Os12g0640600 (carotenoid 9,10-dioxygenase), Oryza sativa [A0A0P0YD24]

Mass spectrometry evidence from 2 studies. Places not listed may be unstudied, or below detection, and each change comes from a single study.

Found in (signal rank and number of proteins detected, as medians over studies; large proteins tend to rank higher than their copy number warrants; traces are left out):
• seedling — #810 of 4200 (1 study)
• shoot — #1100 of 4300 (1 study)
• shoot (Oryza sativa with Rhizoctonia solani) — #1200 of 4300 (1 study)

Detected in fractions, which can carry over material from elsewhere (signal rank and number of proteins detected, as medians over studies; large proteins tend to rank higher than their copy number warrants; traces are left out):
• shoot, extracellular vesicles (Oryza sativa with Rhizoctonia solani) — #410 of 3300 (1 study)
• shoot, extracellular vesicles — #580 of 3900 (1 study)